# CDCA2 (Uncharacterized protein), Gallus gallus

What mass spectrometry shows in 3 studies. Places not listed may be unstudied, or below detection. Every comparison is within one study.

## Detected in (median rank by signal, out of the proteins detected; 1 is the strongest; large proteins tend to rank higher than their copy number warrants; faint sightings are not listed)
bursa of Fabricius (Gallus gallus with Reticuloendotheliosis virus) — no. 2400 of 5600 (1 study)

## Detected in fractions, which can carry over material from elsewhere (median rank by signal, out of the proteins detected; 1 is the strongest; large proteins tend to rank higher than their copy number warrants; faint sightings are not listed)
DT40 cells, chromatin — no. 790 of 4200 (1 study)

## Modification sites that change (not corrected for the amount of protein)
S338 phosphorylation (A0A3Q3AKP0): 4 h incubation at 37.8 °C vs diapause — chicken embryos (blastoderm) — 1.6-fold higher (n=3)